**Epoxide hydrolase (ephx1) in Danio rerio [Q7ZVB4]**

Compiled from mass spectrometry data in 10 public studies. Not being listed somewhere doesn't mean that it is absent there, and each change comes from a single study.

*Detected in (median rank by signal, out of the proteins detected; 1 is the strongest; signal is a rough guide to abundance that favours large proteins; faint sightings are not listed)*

  eye  rank 220 of 2700 (1 study)
  sperm  rank 330 of 4700 (1 study)
  liver  rank 440 of 5200 (1 study)
  testis  rank 310 of 1100 (1 study)
  gastrointestinal tract  rank 570 of 1700 (1 study)
  ventricle  rank 1500 of 5000 (1 study)
  atrium  rank 1600 of 5300 (1 study)
  PAC2 cells  rank 1900 of 6400 (1 study)
  larva  rank 2200 of 6000 (1 study)
  larval trunk  rank 3800 of 5700 (1 study)

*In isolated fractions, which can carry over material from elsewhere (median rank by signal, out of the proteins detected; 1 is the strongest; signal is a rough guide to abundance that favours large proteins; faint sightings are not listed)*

  lens, nucleus  rank 300 of 1500 (1 study)

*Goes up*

  day 28 (late stationary phase) vs day 4 (early exponential phase) — zebrafish PAC2 embryonic cell line cultured cells — 2-fold (n=3)
  day 18 (early stationary phase) vs day 7 (mid-exponential phase) — zebrafish PAC2 embryonic cell line cultured cells — 1.9-fold (n=3)

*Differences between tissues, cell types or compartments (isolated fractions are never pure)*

  lens nucleus vs lens cortex — lens of adult wild-type AB zebrafish — 3.2-fold higher (n=3)